Adipocyte-type fatty acid-binding protein (MGC82636), Xenopus laevis

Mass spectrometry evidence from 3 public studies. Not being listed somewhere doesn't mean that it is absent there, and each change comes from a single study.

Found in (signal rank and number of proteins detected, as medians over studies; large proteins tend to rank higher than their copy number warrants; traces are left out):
* animal cap blastomeres — #58 of 740 (1 study)
* D11 blastomere — #190 of 430 (1 study)

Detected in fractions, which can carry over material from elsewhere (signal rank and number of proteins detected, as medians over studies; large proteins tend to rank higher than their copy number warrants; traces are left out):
* D11 blastomere, aspirated subcellular portion — #55 of 1200 (1 study)
* egg extract, chromatin — #350 of 1200 (1 study)